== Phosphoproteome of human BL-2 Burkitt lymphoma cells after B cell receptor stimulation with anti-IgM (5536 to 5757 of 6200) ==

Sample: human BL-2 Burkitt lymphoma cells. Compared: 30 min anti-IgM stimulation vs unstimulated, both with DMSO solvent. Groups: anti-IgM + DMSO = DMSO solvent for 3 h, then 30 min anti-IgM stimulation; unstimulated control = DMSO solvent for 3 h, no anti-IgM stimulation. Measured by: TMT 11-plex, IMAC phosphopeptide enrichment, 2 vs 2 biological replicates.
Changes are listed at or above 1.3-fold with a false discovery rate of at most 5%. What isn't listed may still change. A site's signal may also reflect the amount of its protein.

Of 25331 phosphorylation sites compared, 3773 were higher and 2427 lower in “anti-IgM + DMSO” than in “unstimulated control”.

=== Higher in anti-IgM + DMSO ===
gene	residue	accession	name	fold
PABIR1	S62	Q96E09	PPP2R1A-PPP2R2A-interacting phosphatase regulator 1	1.4-fold
MAP2K2	S226	P36507	Dual specificity mitogen-activated protein kinase kinase 2	1.4-fold
PIK3AP1	Y230	Q6ZUJ8	Phosphoinositide 3-kinase adapter protein 1	1.4-fold
CHERP	Y894	Q8IWX8	Calcium homeostasis endoplasmic reticulum protein	1.4-fold
ERCC6L2	S1309	Q5T890	DNA excision repair protein ERCC-6-like 2	1.4-fold
UBAP1	S253	Q9NZ09	Ubiquitin-associated protein 1	1.4-fold
SPINDOC	S121	Q9BUA3	Spindlin interactor and repressor of chromatin-binding protein	1.4-fold
SRCAP	T572	Q6ZRS2	Helicase SRCAP	1.4-fold
SYNE2	S2420	Q8WXH0	Nesprin-2	1.4-fold
ZC3HC1	S344	Q86WB0	Zinc finger C3HC-type protein 1	1.4-fold
LAX1	S118	Q8IWV1	Lymphocyte transmembrane adapter 1	1.4-fold
NUP153	S338	P49790	Nuclear pore complex protein Nup153	1.4-fold
RANBP2	S1955	P49792	E3 SUMO-protein ligase RanBP2	1.4-fold
CCM2	S396	Q9BSQ5	Cerebral cavernous malformations 2 protein	1.4-fold
MAP1A	S2188	P78559	Microtubule-associated protein 1A	1.4-fold
ZFC3H1	S121	O60293	Zinc finger C3H1 domain-containing protein	1.4-fold
WDTC1	S315	Q8N5D0	WD and tetratricopeptide repeats protein 1	1.4-fold
ZC3H18	S774	Q86VM9	Zinc finger CCCH domain-containing protein 18	1.4-fold
OSBPL3	S34	Q9H4L5	Oxysterol-binding protein-related protein 3	1.4-fold
CEP350	S2341	Q5VT06	Centrosome-associated protein 350	1.4-fold
REPS1	S274	Q96D71	RalBP1-associated Eps domain-containing protein 1	1.4-fold
POC5	S109	Q8NA72	Centrosomal protein POC5	1.4-fold
HDGFL2	S454	Q7Z4V5	Hepatoma-derived growth factor-related protein 2	1.4-fold
RGP1	S179	Q92546	RAB6A-GEF complex partner protein 2	1.4-fold
ASAP1	S839 and/or S843	Q9ULH1	Arf-GAP with SH3 domain, ANK repeat and PH domain-containing protein 1	1.4-fold
NCOR1	S1246	O75376	Nuclear receptor corepressor 1	1.4-fold
EML3	S889	Q32P44	Echinoderm microtubule-associated protein-like 3	1.4-fold
DMD	S3623	P11532	Dystrophin	1.4-fold
KATNIP	S368	O60303	Katanin-interacting protein	1.4-fold
RUNX3	S17	Q13761	Runt-related transcription factor 3	1.4-fold
IRF2BPL	S69	Q9H1B7	Probable E3 ubiquitin-protein ligase IRF2BPL	1.4-fold
SETX	S2639	Q7Z333	Probable helicase senataxin	1.4-fold
KIFC1	S71	Q9BW19	Kinesin-like protein KIFC1	1.4-fold
GOLGA5	S116	Q8TBA6	Golgin subfamily A member 5	1.4-fold
KAT7	S56	O95251	Histone acetyltransferase KAT7	1.4-fold
APBB2	S334	Q92870	Amyloid beta precursor protein binding family B member 2	1.4-fold
SREBF2	S469	Q12772	Sterol regulatory element-binding protein 2	1.4-fold
MAP4K4	S852	O95819	Mitogen-activated protein kinase kinase kinase kinase 4	1.4-fold
STIP1	S164	P31948	Stress-induced-phosphoprotein 1	1.4-fold
HPRT1	S171	P00492	Hypoxanthine-guanine phosphoribosyltransferase	1.4-fold
TNRC6A	S643	Q8NDV7	Trinucleotide repeat-containing gene 6A protein	1.4-fold
KSR1	T425	Q8IVT5	Kinase suppressor of Ras 1	1.4-fold
POLH	S687	Q9Y253	DNA polymerase eta	1.4-fold
HDAC7	S464	Q8WUI4	Histone deacetylase 7	1.4-fold
RAPGEF6	S1094	Q8TEU7	Rap guanine nucleotide exchange factor 6	1.4-fold
DTL	S485	Q9NZJ0	Denticleless protein homolog	1.4-fold
FOXO3	S253	O43524	Forkhead box protein O3	1.4-fold
BPTF	S1300	Q12830	Nucleosome-remodeling factor subunit BPTF	1.4-fold
ACAP1	T739	Q15027	Arf-GAP with coiled-coil, ANK repeat and PH domain-containing protein 1	1.4-fold
TP53BP1	S265	Q12888	TP53-binding protein 1	1.4-fold
INPP5D	T963	Q92835	Phosphatidylinositol 3,4,5-trisphosphate 5-phosphatase 1	1.4-fold
MARCKSL1	T148	P49006	MARCKS-related protein	1.4-fold
FOXO1	S276	Q12778	Forkhead box protein O1	1.4-fold
JUND	S90	P17535	Transcription factor JunD	1.4-fold
SLC7A6OS	S16	Q96CW6	Probable RNA polymerase II nuclear localization protein SLC7A6OS	1.4-fold
DOCK2	S1672	Q92608	Dedicator of cytokinesis protein 2	1.4-fold
CTPS1	S587	P17812	CTP synthase 1	1.4-fold
ZC3H7A	S316	Q8IWR0	Zinc finger CCCH domain-containing protein 7A	1.4-fold
MIS18A	S29	Q9NYP9	Protein Mis18-alpha	1.4-fold
BUB1B	S543	O60566	Mitotic checkpoint serine/threonine-protein kinase BUB1 beta	1.4-fold
PCM1	Y965	Q15154	Pericentriolar material 1 protein	1.4-fold
RCSD1	S244	Q6JBY9	CapZ-interacting protein	1.4-fold
CD27	S259	P26842	CD27 antigen	1.4-fold
XPC	S66	Q01831	DNA repair protein complementing XP-C cells	1.4-fold
NUP214	S433	P35658	Nuclear pore complex protein Nup214	1.4-fold
TESPA1	S311	A2RU30	Protein TESPA1	1.4-fold
NFATC2	S53	Q13469	Nuclear factor of activated T-cells, cytoplasmic 2	1.4-fold
MIS18A	S36	Q9NYP9	Protein Mis18-alpha	1.4-fold
PRKD2	S214	Q9BZL6	Serine/threonine-protein kinase D2	1.4-fold
CDC25B	S249	P30305	M-phase inducer phosphatase 2	1.4-fold
TNKS1BP1	S1666	Q9C0C2	182 kDa tankyrase-1-binding protein	1.4-fold
DYNC1LI1	S412	Q9Y6G9	Cytoplasmic dynein 1 light intermediate chain 1	1.4-fold
ATAD2	S337	Q6PL18	ATPase family AAA domain-containing protein 2	1.4-fold
TBC1D2B	S473	Q9UPU7	TBC1 domain family member 2B	1.4-fold
SH3BP5L	S30	Q7L8J4	SH3 domain-binding protein 5-like	1.4-fold
PRKCE	S368	Q02156	Protein kinase C epsilon type	1.4-fold
CD19	S497	P15391	B-lymphocyte antigen CD19	1.4-fold
INPPL1	S1167	O15357	Phosphatidylinositol 3,4,5-trisphosphate 5-phosphatase 2	1.4-fold
ZDHHC8	S286	Q9ULC8	Palmitoyltransferase ZDHHC8	1.4-fold
SMC4	S22	Q9NTJ3	Structural maintenance of chromosomes protein 4	1.4-fold
HSH2D	S298	Q96JZ2	Hematopoietic SH2 domain-containing protein	1.4-fold
RAPGEF1	S353	Q13905	Rap guanine nucleotide exchange factor 1	1.4-fold
MYO1E	S1009	Q12965	Unconventional myosin-Ie	1.4-fold
CEP41	S35	Q9BYV8	Centrosomal protein of 41 kDa	1.4-fold
CRYBG1	T933	Q9Y4K1	Beta/gamma crystallin domain-containing protein 1	1.4-fold
PPP1R12A	S299	O14974	Protein phosphatase 1 regulatory subunit 12A	1.4-fold
NCBP2	S11	P52298	Nuclear cap-binding protein subunit 2	1.4-fold
MAP4K1	S413	Q92918	Mitogen-activated protein kinase kinase kinase kinase 1	1.4-fold
TOP2B	Y1558	Q02880	DNA topoisomerase 2-beta	1.4-fold
LCP1	S5	P13796	Plastin-2	1.4-fold
SPECC1L	S107	Q69YQ0	Cytospin-A	1.4-fold
SLC5A3	S618	P53794	Sodium/myo-inositol cotransporter	1.4-fold
HOOK2	S163	Q96ED9	Protein Hook homolog 2	1.4-fold
ARGLU1	S94	Q9NWB6	Arginine and glutamate-rich protein 1	1.4-fold
NFATC4	S217	Q14934	Nuclear factor of activated T-cells, cytoplasmic 4	1.4-fold
SIK3	S626	Q9Y2K2	Serine/threonine-protein kinase SIK3	1.4-fold
KRBA1	S253	A5PL33	Protein KRBA1	1.4-fold
RANBP2	S1573	P49792	E3 SUMO-protein ligase RanBP2	1.4-fold
XRN1	S1299	Q8IZH2	5'-3' exoribonuclease 1	1.4-fold
ANO8	S641	Q9HCE9	Anoctamin-8	1.4-fold
CEFIP	S816	Q711Q0	Cardiac-enriched FHL2-interacting protein	1.4-fold
MAPK13	Y182	O15264	Mitogen-activated protein kinase 13	1.4-fold
CARMIL1	S1331	Q5VZK9	F-actin-uncapping protein LRRC16A	1.4-fold
SYMPK	S1175	Q92797	Symplekin	1.4-fold
SCAF4	S429	O95104	SR-related and CTD-associated factor 4	1.4-fold
MED24	S862	O75448	Mediator of RNA polymerase II transcription subunit 24	1.4-fold
RRP1B	S706	Q14684	Ribosomal RNA processing protein 1 homolog B	1.4-fold
EIF4B	S424	P23588	Eukaryotic translation initiation factor 4B	1.4-fold
CUL4A	S10	Q13619	Cullin-4A	1.4-fold
ARMC1	T144	Q9NVT9	Armadillo repeat-containing protein 1	1.4-fold
PDCD4	S67	Q53EL6	Programmed cell death protein 4	1.4-fold
MIS18BP1	T702	Q6P0N0	Mis18-binding protein 1	1.4-fold
PLEK	S117	P08567	Pleckstrin	1.4-fold
STX12	S142	Q86Y82	Syntaxin-12	1.4-fold
BCL9L	S1017	Q86UU0	B-cell CLL/lymphoma 9-like protein	1.4-fold
ICE2	S17	Q659A1	Little elongation complex subunit 2	1.4-fold
PRRC2A	S1788	P48634	Protein PRRC2A	1.4-fold
STXBP6	S153	Q8NFX7	Syntaxin-binding protein 6	1.4-fold
RHBDF2	S117	Q6PJF5	Inactive rhomboid protein 2	1.4-fold
DMD	S3552	P11532	Dystrophin	1.4-fold
SYT11	S117	Q9BT88	Synaptotagmin-11	1.4-fold
NUS1	S76	Q96E22	Dehydrodolichyl diphosphate synthase complex subunit NUS1	1.4-fold
ZC3H7A	T210	Q8IWR0	Zinc finger CCCH domain-containing protein 7A	1.4-fold
CLASP1	S280	Q7Z460	CLIP-associating protein 1	1.4-fold
PAK1	T212	Q13153	Serine/threonine-protein kinase PAK 1	1.4-fold
TESPA1	S340	A2RU30	Protein TESPA1	1.4-fold
NUP88	S35	Q99567	Nuclear pore complex protein Nup88	1.4-fold
TRPS1	S216	Q9UHF7	Zinc finger transcription factor Trps1	1.4-fold
THOC2	S1393	Q8NI27	THO complex subunit 2	1.4-fold
FRYL	S1945	O94915	Protein furry homolog-like	1.4-fold
TP53BP1	T1056	Q12888	TP53-binding protein 1	1.4-fold
P2RY8	S327	Q86VZ1	S-geranylgeranyl-glutathione receptor P2RY8	1.4-fold
KMT2D	S2274	O14686	Histone-lysine N-methyltransferase 2D	1.4-fold
FAU	S79	P62861	Ubiquitin-like FUBI-ribosomal protein eS30 fusion protein	1.4-fold
BCL6	T368	P41182	B-cell lymphoma 6 protein	1.4-fold
ERCC6L	S980	Q2NKX8	DNA excision repair protein ERCC-6-like	1.4-fold
SIPA1L1	S1632	O43166	Signal-induced proliferation-associated 1-like protein 1	1.4-fold
DEPTOR	S258	Q8TB45	DEP domain-containing mTOR-interacting protein	1.4-fold
NUP35	S66	Q8NFH5	Nucleoporin NUP35	1.4-fold
TP53BP1	S507	Q12888	TP53-binding protein 1	1.4-fold
PAPOLA	S550	P51003	Poly(A) polymerase alpha	1.4-fold
ACIN1	S863	Q9UKV3	Apoptotic chromatin condensation inducer in the nucleus	1.4-fold
MEF2D	S121	Q14814	Myocyte-specific enhancer factor 2D	1.4-fold
ATF4	S69	P18848	Cyclic AMP-dependent transcription factor ATF-4	1.4-fold
NUFIP2	S655	Q7Z417	FMR1-interacting protein NUFIP2	1.4-fold
HIVEP1	S806	P15822	Zinc finger protein 40	1.4-fold
ZC3H11A	S758	O75152	Zinc finger CCCH domain-containing protein 11A	1.4-fold
SCML2	S590	Q9UQR0	Sex comb on midleg-like protein 2	1.4-fold
DIDO1	T1469	Q9BTC0	Death-inducer obliterator 1	1.4-fold
CCDC88C	S1887	Q9P219	Protein Daple	1.4-fold
PPP1R13B	S486	Q96KQ4	Apoptosis-stimulating of p53 protein 1	1.4-fold
MAP2K2	T394	P36507	Dual specificity mitogen-activated protein kinase kinase 2	1.4-fold
SLC43A3	S253	Q8NBI5	Equilibrative nucleobase transporter 1	1.4-fold
CLASP1	S285	Q7Z460	CLIP-associating protein 1	1.4-fold
SENP1	S167	Q9P0U3	Sentrin-specific protease 1	1.4-fold
E2F2	S117	Q14209	Transcription factor E2F2	1.4-fold
TRIP12	S1059	Q14669	E3 ubiquitin-protein ligase TRIP12	1.4-fold
SYNRG	S789	Q9UMZ2	Synergin gamma	1.4-fold
HNRNPA1	Y347	P09651	Heterogeneous nuclear ribonucleoprotein A1	1.4-fold
NFATC1	S269	O95644	Nuclear factor of activated T-cells, cytoplasmic 1	1.4-fold
SKA2	S101	Q8WVK7	Spindle and kinetochore-associated protein 2	1.4-fold
NEU3	T416	Q9UQ49	Sialidase-3	1.4-fold
TMX1	S270	Q9H3N1	Thioredoxin-related transmembrane protein 1	1.4-fold
PLEKHA2	S320	Q9HB19	Pleckstrin homology domain-containing family A member 2	1.4-fold
NUP62	S516	P37198	Nuclear pore glycoprotein p62	1.4-fold
WIPF2	S235	Q8TF74	WAS/WASL-interacting protein family member 2	1.4-fold
SRRM2	S1539	Q9UQ35	Serine/arginine repetitive matrix protein 2	1.4-fold
SLC39A6	S478	Q13433	Zinc transporter ZIP6	1.4-fold
CHMP2B	S79	Q9UQN3	Charged multivesicular body protein 2b	1.4-fold
LARP4B	S736	Q92615	La-related protein 4B	1.4-fold
WNK1	S2032	Q9H4A3	Serine/threonine-protein kinase WNK1	1.4-fold
BTK	Y223	Q06187	Tyrosine-protein kinase BTK	1.4-fold
PPP1R18	S195	Q6NYC8	Phostensin	1.4-fold
ARK2N	S76	Q96B23	Protein ARK2N	1.4-fold
GAB1	T503	Q13480	GRB2-associated-binding protein 1	1.4-fold
H4C1	T81	P62805	Histone H4	1.4-fold
ATF7	S413	P17544	Cyclic AMP-dependent transcription factor ATF-7	1.4-fold
CAMSAP1	S1080	Q5T5Y3	Calmodulin-regulated spectrin-associated protein 1	1.4-fold
CHAF1A	S803	Q13111	Chromatin assembly factor 1 subunit A	1.4-fold
DHX36	S161	Q9H2U1	ATP-dependent DNA/RNA helicase DHX36	1.4-fold
TRIP11	T1846	Q15643	Thyroid receptor-interacting protein 11	1.4-fold
LARP4	S722	Q71RC2	La-related protein 4	1.4-fold
EIF4H	S182	Q15056	Eukaryotic translation initiation factor 4H	1.4-fold
ZNF639	S88	Q9UID6	Zinc finger protein 639	1.4-fold
BLTP1	S1305	Q2LD37	Bridge-like lipid transfer protein family member 1	1.4-fold
HTT	S1870	P42858	Huntingtin	1.4-fold
GOLGA3	S983	Q08378	Golgin subfamily A member 3	1.4-fold
COPZ1	S174	P61923	Coatomer subunit zeta-1	1.4-fold
TOM1	S160	O60784	Target of Myb1 membrane trafficking protein	1.4-fold
PCNT	S49	O95613	Pericentrin	1.4-fold
PRRC2A	S456	P48634	Protein PRRC2A	1.4-fold
RASGRP2	S576	Q7LDG7	RAS guanyl-releasing protein 2	1.4-fold
EHBP1	S710	Q8NDI1	EH domain-binding protein 1	1.4-fold
CHERP	S823	Q8IWX8	Calcium homeostasis endoplasmic reticulum protein	1.4-fold
MYO9B	S1045	Q13459	Unconventional myosin-IXb	1.4-fold
RABGEF1	S108	Q9UJ41	Rab5 GDP/GTP exchange factor	1.4-fold
CEP43	Y337	O95684	Centrosomal protein 43	1.4-fold
USP13	S104	Q92995	Ubiquitin carboxyl-terminal hydrolase 13	1.4-fold
MAP4	S14	P27816	Microtubule-associated protein 4	1.4-fold
RAB3IP	S165	Q96QF0	Rab-3A-interacting protein	1.4-fold
RAP1GAP2	S507	Q684P5	Rap1 GTPase-activating protein 2	1.4-fold
RBM3	S114	P98179	RNA-binding protein 3	1.4-fold
TXLNG	S97	Q9NUQ3	Gamma-taxilin	1.4-fold
PSMD2	S363	Q13200	26S proteasome non-ATPase regulatory subunit 2	1.4-fold
NUMB	S634	P49757	Protein numb homolog	1.4-fold
BAD	S118	Q92934	Bcl2-associated agonist of cell death	1.4-fold
FGD2	S48	Q7Z6J4	FYVE, RhoGEF and PH domain-containing protein 2	1.4-fold
CAD	S1406	P27708	Multifunctional protein CAD	1.4-fold
TCF4	S92	P15884	Transcription factor 4	1.4-fold
RANBP2	S2242	P49792	E3 SUMO-protein ligase RanBP2	1.4-fold
PCNX1	S719	Q96RV3	Pecanex-like protein 1	1.4-fold
VCPIP1	S1049	Q96JH7	Deubiquitinating protein VCPIP1	1.4-fold
RASGRP2	S578	Q7LDG7	RAS guanyl-releasing protein 2	1.4-fold
CLASP2	S952	O75122	CLIP-associating protein 2	1.4-fold
TPR	T2116	P12270	Nucleoprotein TPR	1.4-fold
INPP5D	S1091	Q92835	Phosphatidylinositol 3,4,5-trisphosphate 5-phosphatase 1	1.4-fold
CLASP1	S568	Q7Z460	CLIP-associating protein 1	1.4-fold
IRAG2	T139	Q12912	Inositol 1,4,5-triphosphate receptor associated 2	1.4-fold
ABL1	S809	P00519	Tyrosine-protein kinase ABL1	1.4-fold
NCKAP5L	S477	Q9HCH0	Nck-associated protein 5-like	1.4-fold
C2orf49	S193	Q9BVC5	Ashwin	1.4-fold
USP36	S713	Q9P275	Ubiquitin carboxyl-terminal hydrolase 36	1.4-fold